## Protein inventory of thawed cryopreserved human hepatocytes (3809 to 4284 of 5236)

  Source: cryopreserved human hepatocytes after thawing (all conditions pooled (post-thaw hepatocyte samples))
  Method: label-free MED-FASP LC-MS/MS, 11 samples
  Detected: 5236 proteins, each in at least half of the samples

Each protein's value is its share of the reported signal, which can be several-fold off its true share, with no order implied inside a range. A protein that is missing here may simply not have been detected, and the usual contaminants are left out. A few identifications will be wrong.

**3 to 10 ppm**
  AAK1 – AP2-associated protein kinase 1
  ABCA1 – Phospholipid-transporting ATPase ABCA1
  ACSL4 – Long-chain-fatty-acid--CoA ligase 4
  ACTBL2 – Beta-actin-like protein 2
  AGAP3 – Arf-GAP with GTPase, ANK repeat and PH domain-containing protein 3
  AIDA – Axin interactor, dorsalization-associated protein
  AKAP8L – A-kinase anchor protein 8-like
  ALOX5AP – Arachidonate 5-lipoxygenase-activating protein
  ANAPC7 – Anaphase-promoting complex subunit 7
  ANKRD13A – Ankyrin repeat domain-containing protein 13A
  ANKRD28 – Serine/threonine-protein phosphatase 6 regulatory ankyrin repeat subunit A
  ANTXR2 – Anthrax toxin receptor 2
  AP3S2 – AP-3 complex subunit sigma-2
  APOL6 – Apolipoprotein L6
  APOM – Apolipoprotein M
  APPL1 – DCC-interacting protein 13-alpha
  ARFGEF1 – Brefeldin A-inhibited guanine nucleotide-exchange protein 1
  ARFIP2 – Arfaptin-2
  ARFRP1 – ADP-ribosylation factor-related protein 1
  ARHGDIB – Rho GDP-dissociation inhibitor 2
  ARHGEF18 – Rho guanine nucleotide exchange factor 18
  ARL6IP6 – ADP-ribosylation factor-like protein 6-interacting protein 6
  ASF1A/ASF1B – Histone chaperone ASF1A
  ASH2L – Set1/Ash2 histone methyltransferase complex subunit ASH2
  ATP8B1 – Phospholipid-transporting ATPase IC
  ATP9A – Probable phospholipid-transporting ATPase IIA
  ATRN – Attractin
  AZU1 – Azurocidin
  BACC1 – BPTF-associated chromatin complex component 1
  BAD – Bcl2-associated agonist of cell death
  BCR – Breakpoint cluster region protein
  BMP2K – BMP-2-inducible protein kinase
  BORCS5 – BLOC-1-related complex subunit 5
  BROX – BRO1 domain-containing protein BROX
  BSCL2 – Seipin
  C17orf75 – Protein Njmu-R1
  C2orf49 – Ashwin
  C5orf24 – UPF0461 protein C5orf24
  C6orf47 – Uncharacterized protein C6orf47
  CAND2 – Cullin-associated NEDD8-dissociated protein 2
  CARM1 – Histone-arginine methyltransferase CARM1
  CAV1 – Caveolin-1
  CBX8 – Chromobox protein homolog 8
  CCDC167 – Coiled-coil domain-containing protein 167
  CCDC9 – Coiled-coil domain-containing protein 9
  CCDC93 – Coiled-coil domain-containing protein 93
  CCNT2 – Cyclin-T2
  CCNY – Cyclin-Y
  CCZ1/CCZ1B – Vacuolar fusion protein CCZ1 homolog
  CD2BP2 – CD2 antigen cytoplasmic tail-binding protein 2
  CDC16 – Cell division cycle protein 16 homolog
  CDK5 – Cyclin-dependent kinase 5
  CDNF – Cerebral dopamine neurotrophic factor
  CDO1 – Cysteine dioxygenase type 1
  CEBPB – CCAAT/enhancer-binding protein beta
  CENPF – Centromere protein F
  CGGBP1 – CGG triplet repeat-binding protein 1
  CHAMP1 – Chromosome alignment-maintaining phosphoprotein 1
  CHMP1B – Charged multivesicular body protein 1b
  CHMP5 – Charged multivesicular body protein 5
  CHN2 – Beta-chimaerin
  CHORDC1 – Cysteine and histidine-rich domain-containing protein 1
  CIAO2A – Cytosolic iron-sulfur assembly component 2A
  CLDND1 – Claudin domain-containing protein 1
  CMTR1 – Cap-specific mRNA (nucleoside-2'-O-)-methyltransferase 1
  CNOT11 – CCR4-NOT transcription complex subunit 11
  CNOT9 – CCR4-NOT transcription complex subunit 9
  CNPY4 – Protein canopy homolog 4
  CNTRL – Centriolin
  COA1 – Cytochrome c oxidase assembly factor 1 homolog
  COG3 – Conserved oligomeric Golgi complex subunit 3
  COG8 – Conserved oligomeric Golgi complex subunit 8
  COMMD10 – COMM domain-containing protein 10
  COMMD2 – COMM domain-containing protein 2
  COMMD7 – COMM domain-containing protein 7
  COMMD8 – COMM domain-containing protein 8
  COMMD9 – COMM domain-containing protein 9
  COMTD1 – Catechol O-methyltransferase domain-containing protein 1
  COQ10B – Coenzyme Q-binding protein COQ10 homolog B, mitochondrial
  COX14 – Cytochrome c oxidase assembly protein COX14
  CPM – Carboxypeptidase M
  CPN2 – Carboxypeptidase N subunit 2
  CPSF4 – Cleavage and polyadenylation specificity factor subunit 4
  CSNK1D – Casein kinase I isoform delta
  CSNK2A2 – Casein kinase II subunit alpha'
  CSTF2T – Cleavage stimulation factor subunit 2 tau variant
  CTBS – Di-N-acetylchitobiase
  CTPS1 – CTP synthase 1
  CYP4F22 – Ultra-long-chain fatty acid omega-hydroxylase
  CZIB – CXXC motif containing zinc binding protein
  DAGLB – Diacylglycerol lipase-beta
  DCTD – Deoxycytidylate deaminase
  DCTN3 – Dynactin subunit 3
  DDA1 – DET1- and DDB1-associated protein 1
  DDX10 – Probable ATP-dependent RNA helicase DDX10
  DDX50 – ATP-dependent RNA helicase DDX50
  DDX51 – ATP-dependent RNA helicase DDX51
  DDX52 – Probable ATP-dependent RNA helicase DDX52
  DGAT2 – Diacylglycerol O-acyltransferase 2
  DHDDS – Dehydrodolichyl diphosphate synthase complex subunit DHDDS
  DHX36 – ATP-dependent DNA/RNA helicase DHX36
  DHX8 – ATP-dependent RNA helicase DHX8
  DIAPH2 – Protein diaphanous homolog 2
  DIP2B – Disco-interacting protein 2 homolog B
  DIPK1A – Divergent protein kinase domain 1A
  DIS3 – Exosome complex exonuclease RRP44
  DMTN – Dematin
  DNAJC16 – DnaJ homolog subfamily C member 16
  DNAJC30 – DnaJ homolog subfamily C member 30, mitochondrial
  DNMT1 – DNA (cytosine-5)-methyltransferase 1
  DNTTIP2 – Deoxynucleotidyltransferase terminal-interacting protein 2
  DOP1B – Protein DOP1B
  DPY19L4 – Probable C-mannosyltransferase DPY19L4
  DSC2 – Desmocollin-2
  DTD1 – D-aminoacyl-tRNA deacylase 1
  DTNA – Dystrobrevin alpha
  EBAG9 – Receptor-binding cancer antigen expressed on SiSo cells
  EDEM2 – ER degradation-enhancing alpha-mannosidase-like protein 2
  EIF4E2 – Eukaryotic translation initiation factor 4E type 2
  EMC10 – ER membrane protein complex subunit 10
  EMG1 – Ribosomal RNA small subunit methyltransferase NEP1
  EML3 – Echinoderm microtubule-associated protein-like 3
  ENOPH1 – Enolase-phosphatase E1
  EPM2A – Laforin
  EPM2AIP1 – EPM2A-interacting protein 1
  EPS15L1 – Epidermal growth factor receptor substrate 15-like 1
  ERGIC2 – Endoplasmic reticulum-Golgi intermediate compartment protein 2
  ESF1 – ESF1 homolog
  EVI5 – Ecotropic viral integration site 5 protein homolog
  EXOC3 – Exocyst complex component 3
  EXOC8 – Exocyst complex component 8
  EXOSC7 – Exosome complex component RRP42
  EXOSC8 – Exosome complex component RRP43
  F5 – Coagulation factor V
  FADS2 – Acyl-CoA 6-desaturase
  FAM120C – Constitutive coactivator of PPAR-gamma-like protein 2
  FAM177A1 – Protein FAM177A1
  FAM20B – Glycosaminoglycan xylosylkinase
  FAM241A – Uncharacterized protein FAM241A
  FAM91A1 – Protein FAM91A1
  FAM98C – Protein FAM98C
  FASTKD5 – FAST kinase domain-containing protein 5, mitochondrial
  FBXO38 – F-box only protein 38
  FBXO6 – F-box only protein 6
  FCSK – L-fucose kinase
  FKBP15 – FK506-binding protein 15
  FNBP1 – Formin-binding protein 1
  FOLH1 – Glutamate carboxypeptidase 2
  FOS – Protein c-Fos
  FTO – Alpha-ketoglutarate-dependent dioxygenase FTO
  GABARAPL1 – Gamma-aminobutyric acid receptor-associated protein-like 1
  GATAD2A – Transcriptional repressor p66-alpha
  GATD1 – Glutamine amidotransferase-like class 1 domain-containing protein 1
  GBA2 – Non-lysosomal glucosylceramidase
  GGA1 – ADP-ribosylation factor-binding protein GGA1
  GGT7 – Glutathione hydrolase 7
  GIT2 – ARF GTPase-activating protein GIT2
  GLCE – D-glucuronyl C5-epimerase
  GLOD5 – Glyoxalase domain-containing protein 5
  GNAI1 – Guanine nucleotide-binding protein G(i) subunit alpha-1
  GNL1 – Guanine nucleotide-binding protein-like 1
  GNL2 – Nucleolar GTP-binding protein 2
  GOLGA7 – Golgin subfamily A member 7
  GPR108 – Protein GPR108
  GRB14 – Growth factor receptor-bound protein 14
  GSDMD – Gasdermin-D
  GSTT1 – Glutathione S-transferase theta-1
  GTF3C1 – General transcription factor 3C polypeptide 1
  GTF3C2 – General transcription factor 3C polypeptide 2
  GUF1 – Translation factor GUF1, mitochondrial
  HECTD3 – E3 ubiquitin-protein ligase HECTD3
  HERPUD1 – Homocysteine-responsive endoplasmic reticulum-resident ubiquitin-like domain member 1 protein
  HLA-E – HLA class I histocompatibility antigen, alpha chain E
  HMG20A – High mobility group protein 20A
  HMGB2 – High mobility group protein B2
  HMGN1 – Non-histone chromosomal protein HMG-14
  HSPBP1 – Hsp70-binding protein 1
  HYCC1 – Hyccin
  IDUA – Alpha-L-iduronidase
  IGFBP1 – Insulin-like growth factor-binding protein 1
  IKBIP – Inhibitor of nuclear factor kappa-B kinase-interacting protein
  IKBKG – NF-kappa-B essential modulator
  IL6ST – Interleukin-6 receptor subunit beta
  INIP – SOSS complex subunit C
  INPP5K – Inositol polyphosphate 5-phosphatase K
  INTS11 – Integrator complex subunit 11
  INTS14 – Integrator complex subunit 14
  INTS5 – Integrator complex subunit 5
  IRF3 – Interferon regulatory factor 3
  ISCA2 – Iron-sulfur cluster assembly 2 homolog, mitochondrial
  ITGAM – Integrin alpha-M
  ITPA – Inosine triphosphate pyrophosphatase
  JAK1 – Tyrosine-protein kinase JAK1
  JUN – Transcription factor Jun
  KYAT1 – Kynurenine--oxoglutarate transaminase 1
  LAGE3 – EKC/KEOPS complex subunit LAGE3
  LAMTOR5 – Ragulator complex protein LAMTOR5
  LARP1B – La-related protein 1B
  LARP4B – La-related protein 4B
  LBP – Lipopolysaccharide-binding protein
  LEO1 – RNA polymerase-associated protein LEO1
  LIAS – Lipoyl synthase, mitochondrial
  LIMD1 – LIM domain-containing protein 1
  LIMS2 – LIM and senescent cell antigen-like-containing domain protein 2
  LIN7A – Protein lin-7 homolog A
  LNPEP – Leucyl-cystinyl aminopeptidase
  LRRC8D – Volume-regulated anion channel subunit LRRC8D
  LYN – Tyrosine-protein kinase Lyn
  LYRM2 – LYR motif-containing protein 2
  LZTFL1 – Leucine zipper transcription factor-like protein 1
  MAK16 – Protein MAK16 homolog
  MANBAL – Protein MANBAL
  MAPRE1 – Microtubule-associated protein RP/EB family member 1
  MCL1 – Induced myeloid leukemia cell differentiation protein Mcl-1
  MDC1 – Mediator of DNA damage checkpoint protein 1
  MED12 – Mediator of RNA polymerase II transcription subunit 12
  MED16 – Mediator of RNA polymerase II transcription subunit 16
  MET – Hepatocyte growth factor receptor
  METAP1D – Methionine aminopeptidase 1D, mitochondrial
  METTL26 – Methyltransferase-like 26
  MFSD1 – Lysosomal dipeptide transporter MFSD1
  MFSD3 – Major facilitator superfamily domain-containing protein 3
  MGAT4B – Alpha-1,3-mannosyl-glycoprotein 4-beta-N-acetylglucosaminyltransferase B
  MINDY1 – Ubiquitin carboxyl-terminal hydrolase MINDY-1
  MLST8 – Target of rapamycin complex subunit LST8
  MLX – Max-like protein X
  MOCS2 – Molybdopterin synthase catalytic subunit
  MOCS3 – Adenylyltransferase and sulfurtransferase MOCS3
  MORF4L1 – Mortality factor 4-like protein 1
  MRM1 – rRNA methyltransferase 1, mitochondrial
  MRPL35 – Large ribosomal subunit protein bL35m
  MSH3 – DNA mismatch repair protein Msh3
  MSH6 – DNA mismatch repair protein Msh6
  MTA1 – Metastasis-associated protein MTA1
  MTFR1L – Mitochondrial fission regulator 1-like
  MTMR1 – Phosphatidylinositol-3-phosphate phosphatase MTMR1
  MTRF1L – Peptide chain release factor 1-like, mitochondrial
  MTSS2 – Protein MTSS 2
  MXRA7 – Matrix-remodeling-associated protein 7
  MYCBP – c-Myc-binding protein
  N4BP2L1 – NEDD4-binding protein 2-like 1
  NAA10 – N-alpha-acetyltransferase 10
  NAA50 – N-alpha-acetyltransferase 50
  NADSYN1 – Glutamine-dependent NAD(+) synthetase
  NBN – Nibrin
  NCCRP1 – F-box only protein 50
  NDC1 – Nucleoporin NDC1
  NECAP2 – Adaptin ear-binding coat-associated protein 2
  NEDD4L – E3 ubiquitin-protein ligase NEDD4-like
  NELFB – Negative elongation factor B
  NELFCD – Negative elongation factor C/D
  NFIB – Nuclear factor 1 B-type
  NFKB2 – Nuclear factor NF-kappa-B p100 subunit
  NGEF – Ephexin-1
  NHP2 – H/ACA ribonucleoprotein complex subunit 2
  NINJ1 – Ninjurin-1
  NMD3 – 60S ribosomal export protein NMD3
  NMI – N-myc-interactor
  NOL9 – Polynucleotide 5'-hydroxyl-kinase NOL9
  NOP14 – Nucleolar protein 14
  NOP9 – Nucleolar protein 9
  NOSIP – Nitric oxide synthase-interacting protein
  NOTCH2 – Neurogenic locus notch homolog protein 2
  NRBP2 – Nuclear receptor-binding protein 2
  NRDC – Nardilysin
  NUDT16L1 – Tudor-interacting repair regulator protein
  NUP43 – Nucleoporin Nup43
  NUP58 – Nucleoporin p58/p45
  OASL – 2'-5'-oligoadenylate synthase-like protein
  OTULIN – Ubiquitin thioesterase otulin
  PAF1 – RNA polymerase II-associated factor 1 homolog
  PAFAH1B3 – Platelet-activating factor acetylhydrolase IB subunit alpha1
  PAK1IP1 – p21-activated protein kinase-interacting protein 1
  PCID2 – PCI domain-containing protein 2
  PCM1 – Pericentriolar material 1 protein
  PCNA – Proliferating cell nuclear antigen
  PDCD10 – Programmed cell death protein 10
  PDE10A – cAMP and cAMP-inhibited cGMP 3',5'-cyclic phosphodiesterase 10A
  PDK1 – [Pyruvate dehydrogenase (acetyl-transferring)] kinase isozyme 1, mitochondrial
  PDZD11 – PDZ domain-containing protein 11
  PEX2 – Peroxisome biogenesis factor 2
  PFDN1 – Prefoldin subunit 1
  PGLYRP2 – N-acetylmuramoyl-L-alanine amidase
  PHIP – PH-interacting protein
  PIGR – Polymeric immunoglobulin receptor
  PIGU – GPI-anchor transamidase component PIGU
  PIK3C2A – Phosphatidylinositol 4-phosphate 3-kinase C2 domain-containing subunit alpha
  PIK3R4 – Phosphoinositide 3-kinase regulatory subunit 4
  PIN1 – Peptidyl-prolyl cis-trans isomerase NIMA-interacting 1
  PIN4 – Peptidyl-prolyl cis-trans isomerase NIMA-interacting 4
  PIP4K2A – Phosphatidylinositol 5-phosphate 4-kinase type-2 alpha
  PIP4P1 – Type 1 phosphatidylinositol 4,5-bisphosphate 4-phosphatase
  PLEKHF1 – Pleckstrin homology domain-containing family F member 1
  PLPP3 – Phospholipid phosphatase 3
  POLG2 – DNA polymerase subunit gamma-2
  POLR2G – DNA-directed RNA polymerase II subunit RPB7
  POLR2J2/POLR2J/POLR2J3 – DNA-directed RNA polymerase II subunit RPB11-b1
  POLR3B – DNA-directed RNA polymerase III subunit RPC2
  POLR3C – DNA-directed RNA polymerase III subunit RPC3
  PPAT – Amidophosphoribosyltransferase
  PPIC – Peptidyl-prolyl cis-trans isomerase C
  PPIL2 – RING-type E3 ubiquitin-protein ligase PPIL2
  PPIL3 – Peptidyl-prolyl cis-trans isomerase-like 3
  PPIP5K2 – Inositol hexakisphosphate and diphosphoinositol-pentakisphosphate kinase 2
  PPM1B – Protein phosphatase 1B
  PPM1F – Protein phosphatase 1F
  PPM1G – Protein phosphatase 1G
  PPME1 – Protein phosphatase methylesterase 1
  PPP1R1A – Protein phosphatase 1 regulatory subunit 1A
  PPP1R8 – Nuclear inhibitor of protein phosphatase 1
  PPP4C – Serine/threonine-protein phosphatase 4 catalytic subunit
  PPP6R3 – Serine/threonine-protein phosphatase 6 regulatory subunit 3
  PRKCI – Protein kinase C iota type
  PRPF18 – Pre-mRNA-splicing factor 18
  PRPF38B – Pre-mRNA-splicing factor 38B
  PRPS2 – Ribose-phosphate pyrophosphokinase 2
  PRTN3 – Myeloblastin
  PSENEN – Gamma-secretase subunit PEN-2
  PSMD9 – 26S proteasome non-ATPase regulatory subunit 9
  PSME4 – Proteasome activator complex subunit 4
  PTBP3 – Polypyrimidine tract-binding protein 3
  PTPN3 – Tyrosine-protein phosphatase non-receptor type 3
  PTPRF – Receptor-type tyrosine-protein phosphatase F
  PTPRJ – Receptor-type tyrosine-protein phosphatase eta
  PUM2 – Pumilio homolog 2
  PURB – Transcriptional regulator protein Pur-beta
  PYCR2 – Pyrroline-5-carboxylate reductase 2
  RAB24 – Ras-related protein Rab-24
  RAB8B – Ras-related protein Rab-8B
  RAP1GDS1 – Rap1 GTPase-GDP dissociation stimulator 1
  RBFOX2/RBFOX1 – RNA binding protein fox-1 homolog 2
  RBM19 – Probable RNA-binding protein 19
  RBM47 – RNA-binding protein 47
  RBM7 – RNA-binding protein 7
  REEP3 – Receptor expression-enhancing protein 3
  REPIN1 – DNA-binding protein REPIN1
  REPS1 – RalBP1-associated Eps domain-containing protein 1
  RFC2 – Replication factor C subunit 2
  RMC1 – Regulator of MON1-CCZ1 complex
  RNF121 – E3 ubiquitin ligase RNF121
  RREB1 – Ras-responsive element-binding protein 1
  RRP7A – Ribosomal RNA-processing protein 7 homolog A
  RSL24D1 – Probable ribosome biogenesis protein RLP24
  RTKN – Rhotekin
  SCAF1 – Splicing factor, arginine/serine-rich 19
  SCAF8 – SR-related and CTD-associated factor 8
  SCAMP1 – Secretory carrier-associated membrane protein 1
  SCAMP3 – Secretory carrier-associated membrane protein 3
  SDHAF2 – Succinate dehydrogenase assembly factor 2, mitochondrial
  SELENOH – Selenoprotein H
  SEPTIN5 – Septin-5
  SEPTIN6 – Septin-6
  SERPINA10 – Protein Z-dependent protease inhibitor
  SERPINA6 – Corticosteroid-binding globulin
  SERPINB9 – Serpin B9
  SGTA – Small glutamine-rich tetratricopeptide repeat-containing protein alpha
  SH3BP4 – SH3 domain-binding protein 4
  SH3GLB1 – Endophilin-B1
  SHROOM2 – Protein Shroom2
  SIK3 – Serine/threonine-protein kinase SIK3
  SIRPA – Tyrosine-protein phosphatase non-receptor type substrate 1
  SIRT2 – NAD-dependent protein deacetylase sirtuin-2
  SLC12A4 – Solute carrier family 12 member 4
  SLC12A7 – Solute carrier family 12 member 7
  SLC1A1 – Excitatory amino acid transporter 3
  SLC25A40 – Mitochondrial glutathione transporter SLC25A40
  SLC2A8 – Solute carrier family 2, facilitated glucose transporter member 8
  SLC30A5 – Proton-coupled zinc antiporter SLC30A5
  SLC35A4 – SLC35A4 upstream open reading frame protein
  SLC38A2 – Sodium-coupled neutral amino acid symporter 2
  SLC43A3 – Equilibrative nucleobase transporter 1
  SLC46A1 – Proton-coupled folate transporter
  SLC47A1 – Multidrug and toxin extrusion protein 1
  SLC4A1AP – Kanadaptin
  SLC51A – Organic solute transporter subunit alpha
  SLC5A6 – Sodium-dependent multivitamin transporter
  SMAD3 – Mothers against decapentaplegic homolog 3
  SMAD4 – Mothers against decapentaplegic homolog 4
  SMAP2 – Stromal membrane-associated protein 2
  SMARCA4 – SWI/SNF-related matrix-associated actin-dependent regulator of chromatin subfamily A member 4
  SMARCC1 – SWI/SNF complex subunit SMARCC1
  SMIM13 – Small integral membrane protein 13
  SMIM8 – Small integral membrane protein 8
  SMPD4 – Sphingomyelin phosphodiesterase 4
  SMPDL3A – Cyclic GMP-AMP phosphodiesterase SMPDL3A
  SNAPIN – SNARE-associated protein Snapin
  SPHK2 – Sphingosine kinase 2
  SPRYD7 – SPRY domain-containing protein 7
  SREK1 – Splicing regulatory glutamine/lysine-rich protein 1
  SRPK1 – SRSF protein kinase 1
  SRSF11 – Serine/arginine-rich splicing factor 11
  SRXN1 – Sulfiredoxin-1
  SSH3 – Protein phosphatase Slingshot homolog 3
  ST3GAL6 – Type 2 lactosamine alpha-2,3-sialyltransferase
  ST7 – Suppressor of tumorigenicity 7 protein
  STAG1 – Cohesin subunit SA-1
  STX7 – Syntaxin-7
  SWAP70 – Switch-associated protein 70
  TAB1 – TGF-beta-activated kinase 1 and MAP3K7-binding protein 1
  TAF2 – Transcription initiation factor TFIID subunit 2
  TAF6 – Transcription initiation factor TFIID subunit 6
  TAMM41 – Phosphatidate cytidylyltransferase, mitochondrial
  TBC1D5 – TBC1 domain family member 5
  TBC1D8B – TBC1 domain family member 8B
  TBCB – Tubulin-folding cofactor B
  TBK1 – Serine/threonine-protein kinase TBK1
  TCIRG1 – V-type proton ATPase 116 kDa subunit a 3
  TERF2 – Telomeric repeat-binding factor 2
  TGFBI – Transforming growth factor-beta-induced protein ig-h3
  THOC7 – THO complex subunit 7
  TIMM17A – Mitochondrial import inner membrane translocase subunit Tim17-A
  TIPRL – TIP41-like protein
  TMED8 – Protein TMED8
  TMEM161A – Transmembrane protein 161A
  TMEM186 – Transmembrane protein 186
  TMEM19 – Transmembrane protein 19
  TMEM209 – Transmembrane protein 209
  TMEM259 – Membralin
  TMEM30B – Cell cycle control protein 50B
  TMEM38B – Trimeric intracellular cation channel type B
  TMEM41A – Transmembrane protein 41A
  TMEM87A – Transmembrane protein 87A
  TMPRSS6 – Transmembrane protease serine 6
  TOX4/TOX3 – TOX high mobility group box family member 4
  TP53BP1 – TP53-binding protein 1
  TP53I3 – Quinone oxidoreductase PIG3
  TP53RK – EKC/KEOPS complex subunit TP53RK
  TPRN – Taperin
  TPST1 – Protein-tyrosine sulfotransferase 1
  TRAM2 – Translocating chain-associated membrane protein 2
  TRAPPC11 – Trafficking protein particle complex subunit 11
  TRAPPC12 – Trafficking protein particle complex subunit 12
  TRAPPC5 – Trafficking protein particle complex subunit 5
  TRAPPC9 – Trafficking protein particle complex subunit 9
  TRIM26 – Tripartite motif-containing protein 26
  TRIM33 – E3 ubiquitin-protein ligase TRIM33
  TRMT1 – tRNA (guanine(26)-N(2))-dimethyltransferase
  TRMT61B – tRNA (adenine(58)-N(1))-methyltransferase, mitochondrial
  TRMU – Mitochondrial tRNA-specific 2-thiouridylase 1
  TTC28 – Tetratricopeptide repeat protein 28
  TTC7B – Tetratricopeptide repeat protein 7B
  TUT1 – Speckle targeted PIP5K1A-regulated poly(A) polymerase
  UACA – Uveal autoantigen with coiled-coil domains and ankyrin repeats
  UCK1/UCK2 – Uridine-cytidine kinase 1
  UHRF2 – E3 ubiquitin-protein ligase UHRF2
  UNC93A – Protein unc-93 homolog A
  UQCC4 – Ubiquinol-cytochrome c reductase complex assembly factor 4
  UQCC6 – Ubiquinol-cytochrome c reductase complex assembly factor 6
  URB1 – Nucleolar pre-ribosomal-associated protein 1
  URB2 – Unhealthy ribosome biogenesis protein 2 homolog
  UTP25 – U3 small nucleolar RNA-associated protein 25 homolog
  UTP4 – U3 small nucleolar RNA-associated protein 4 homolog
  VBP1 – Prefoldin subunit 3
  VIPAS39 – Spermatogenesis-defective protein 39 homolog
  VMA21 – Vacuolar ATPase assembly integral membrane protein VMA21
  VMA22 – Vacuolar ATPase assembly protein VMA22
  VPS13C – Intermembrane lipid transfer protein VPS13C
  VPS26C – Vacuolar protein sorting-associated protein 26C
  VPS28 – Vacuolar protein sorting-associated protein 28 homolog
  VPS50 – Syndetin
  VPS52 – Vacuolar protein sorting-associated protein 52 homolog
  WARS1 – Tryptophan--tRNA ligase, cytoplasmic
  WBP2 – WW domain-binding protein 2
  WDR26 – WD repeat-containing protein 26
  WDR44 – WD repeat-containing protein 44
  WDR74 – WD repeat-containing protein 74
  WDR75 – WD repeat-containing protein 75
  WDR81 – WD repeat-containing protein 81
  WDR82 – WD repeat-containing protein 82
  YTHDC2 – 3'-5' RNA helicase YTHDC2
  ZFYVE1 – Zinc finger FYVE domain-containing protein 1
  ZGPAT – Zinc finger CCCH-type with G patch domain-containing protein
  ZHX1 – Zinc fingers and homeoboxes protein 1
  ZMIZ1 – Zinc finger MIZ domain-containing protein 1
  ZNF598 – E3 ubiquitin-protein ligase ZNF598
  ZNF830 – Zinc finger protein 830